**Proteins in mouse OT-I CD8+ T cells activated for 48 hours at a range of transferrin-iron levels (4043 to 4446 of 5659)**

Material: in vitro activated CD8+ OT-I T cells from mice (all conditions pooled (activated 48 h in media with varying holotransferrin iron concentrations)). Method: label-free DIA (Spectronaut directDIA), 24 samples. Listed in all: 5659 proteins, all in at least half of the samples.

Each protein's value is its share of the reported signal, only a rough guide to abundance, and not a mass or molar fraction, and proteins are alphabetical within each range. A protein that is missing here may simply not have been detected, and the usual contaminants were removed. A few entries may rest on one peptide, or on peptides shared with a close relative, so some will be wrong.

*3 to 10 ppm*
Aasdhppt
Abitram
Acad10
Acad11
Acad8
Acbd5
Acsf3
Acss1
Adgb
Akap11
Akap9
Aptx
Arfip2
Arhgap11a
Arid5a
Ark2n
Aspscr1
Asrgl1
Atg16l1
Atp4a
Atxn1
B3GNT2
Bag4
Bbc3
Bend3
Bmp2k
Bora
Brap
Brca1
Bri3bp
Brox
Ccdc158
Ccdc71l
Ccdc97
Ccnc
Cd226
Cd274
Cd69
Cd82
Cdk17
Cdk19
Cdk5rap2
Cebpb
Chmp1a
Ciao2a
Cib1
Ckb
Cks2
Clasrp
Clk1
Clptm1l
Cmtm6
Cnpy3
Cog8
Coil
Commd1
Coq4
Coq7
Cox7b
Custos
Cwf19l2
Dap
Dars2
Dcp2
Dctpp1
Dcun1d1
Derl2
Dnah6
Dnajb12
Dnajc24
Dnajc5
Dok2
Dpp3
Dtl
Dus1l
Dynlt1
Egln1
Ehmt2
Elavl2/Elavl4
Elp5
Emc10
Ercc4
Ethe1
Ets1
Fam3c
Fbxo38
Fbxw11
Fignl1
Flvcr1
Fndc3a
Fosl2
Galnt1
Galnt2
Gatb
Gcdh
Gcfc2
Gclc
Gclm
Gga1
Ggh
Gipc1
Gla
Glg1
Glmp
Glo1
Gng10
Gnpat
Gnpnat1
Golph3
Golt1b
Gpd1l
Gpn1
Gtf2h1
Haus8
Hddc2
Hectd3
Hira
Hmces
Hpdl
Hycc1
Ifngr1
Igf2bp3
Impa2
Ino80e
Ipcef1
Iqgap3
Ist1
Itm2b
Jmjd1c
Kansl3
Kcmf1
Kdm2b
Kdm5a
Klc2
Kmt2a
Kras
Krt19
L3mbtl2
Lamtor4
Lars2
Lemd2
Leng8
Lipa
Lonp2
Lsm5
Lzic
Mafg
Mapk9
Mapkapk2
Maz
Mkrn2
Mlf2
Mllt1
Mllt3
Mms22l
Mob2
Mphosph8
Mrm3
Mrpl34
Mrpl54
Msh3
Msmo1
Msra
Mt-Cyb
Mvb12a
Myo1f
Nanp
Naxd
Ndufa1
Ndufa11
Ndufaf1
Ndufaf3
Necap2
Nefh
Nfkbib
Nfyc
Nif3l1
Nisch
Nit1
Nkapd1
Nme7
Nr2c2
Nr4a1
Nrdc
Nsl1
Nsmaf
Nsun4
Nudt16
Nudt9
Nxn
Oxnad1
Pafah1b2
Parp12
Pars2
Patz1
Pdrg1
Phpt1
Phrf1
Plcg2
Plekha5
Plekhf2
Plin3
Poglut2
Polr1h
Polr3e
Polr3k
Ppox
Ppp1r36
Prcp
Prex1
Prkaca
Psen1
Psrc1
Ptges2
Ptpn18
Ptpra
Pym1
Q3UPC7 Uncharacterized protein KIAA0825 homolog
Q80WR5 UPF0688 protein C1orf174 homolog
Q9CRC3 UPF0235 protein C15orf40 homolog
Q9D7E4 UPF0449 protein C19orf25 homolog
Qrsl1
Qtrt2
Rab22a
Rab6b
Rabac1
Raf1
Rassf1
Rassf5
Rc3h1
Rdh14
Retreg1
Rgs14
Rheb
Rmc1
Rmi2
Rnf25
Rnpc3
Rpia
Rrp36
Samd1
Sbno2
Scamp2
Serhl
Sh2d1a
Shfl
Sike1
Sil1
Sirt2
Slc12a7
Slc2a3
Slc35f2
Slc7a6os
Smarcal1
Smurf1
Smyd3
Snx17
Snx20
Sp1
Sphk2
Stard4
Stx7
Tab1
Tada1
Taf1a
Taf2
Taf5l
Tasor
Tbc1d10b
Tbpl1
Tbrg1
Tcf20
Tdrp
Tefm
Ten1
Tent2
Thap11
Tmco6
Tmed7
Tmem160
Tmem254
Tmem87a
Tnfaip8
Tnip2
Tnrc6a
Tor1b
Tprn
Traf2
Trappc2l
Trappc4
Trappc9
Trim12a
Trip4
Trnau1ap
Tsen54
Ttc5
Tti1
Twf1
Txlng
Ubr1
Ubr7
Uqcc1
Uqcc5
Usf2
Usp1
Usp38
Usp48
Vamp4
Vamp7
Vmp1
Vps26c
Vps50
Washc3
Wdr44
Xaf1
Xpc
Xpnpep1
Xpnpep3
Xrcc4
Zc3h12d
Zc3h7a
Zcchc17
Zcrb1
Zmiz2
Zmym1
Zmynd8
Znf219
Znf431
Znhit3

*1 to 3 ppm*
Ahcyl1
Ahsa2
Ankrd46
Anks1a
Ate1
Bckdk
Bloc1s2
Casp8ap2
Chmp2b
Cobll1
Crlf2
Dhdds
Dicer1
Dis3l
Dusp11
Erich1
Ermp1
Fech
Fuca1
Gaa
Gfus
Gga3
Gpn3
H2bu2
Hip1
Hus1
Ifitm2
Ifitm3
Kctd10
Letmd1
Lsm11
Lsm8
Man2c1
Maoa
Med18
Mpdu1
Mpg
Nabp2
Nenf
Nfx1
Nfya
Notch2
Nucb2
Oasl2
Odf2
Pc
Pcgf2/Bmi1
Phf14
Ppp2r2d
Ptp4a2/Ptp4a1
Pycr1
Q9CWU4 UPF0690 protein C1orf52 homolog
Rabggtb
Rad9a
Rasa1
Rsad2
Sidt1
Smarca2
Smyd2
Spr
Sra1
Ssna1
Tdp1
Telo2
Tmem115
Trmt5
Tubal3
Txnip
Uqcrh
Yrdc
Zbtb1
Zfand6
Zfx
Znf22
Znf330